At1g13730 (At1g13730), Arabidopsis thaliana

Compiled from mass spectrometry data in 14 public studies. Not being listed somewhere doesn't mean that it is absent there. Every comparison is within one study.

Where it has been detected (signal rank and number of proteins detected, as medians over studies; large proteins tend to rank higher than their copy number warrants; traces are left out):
* mature pollen [#1000 of 3700 (1 study)]
* whole plant [#3400 of 7600 (2 studies, 3100 to 3700)]
* seedling [#3200 of 6000 (6 studies, 1500 to 4200)]
* seed [#5000 of 7800 (1 study)]

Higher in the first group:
* leaves of 28-day-old Arabidopsis thaliana plants; pNHP1 line vs wild type: 1.7x (n=3)

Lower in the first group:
* whole seedlings of Arabidopsis thaliana Col-0 grown 3 days in the dark; 72 h white light vs 0 h (etiolated): 2.4x (n=3)
* Arabidopsis thaliana Col-0 plants; carbon starvation vs control with carbon: quantified only in control (n=4)
* Arabidopsis thaliana plants; carbon starvation vs control with carbon, in atg5 knockout: quantified only in atg5 control (n=4)

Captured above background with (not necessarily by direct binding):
* pull-downs with beads from nucleoplasmic protein extract of Arabidopsis thaliana; AtGRP7 RNA-bait pull-down vs empty beads: 2.6x (n=4)
* streptavidin pull-downs from 10-day-old Arabidopsis thaliana seedlings; PININ-TurboID vs TurboID-YFP control: 3.8x (n=3)
* streptavidin pull-downs from biotin-treated rhm1-1 mutant seedlings expressing TurboID-YFP-LTI6b vs streptavidin pull-downs from biotin-treated rhm1-1 mutant seedlings without TurboID construct; TurboID-YFP-LTI6b pull-down vs untagged rhm1-1 background: 2.9x (n=3)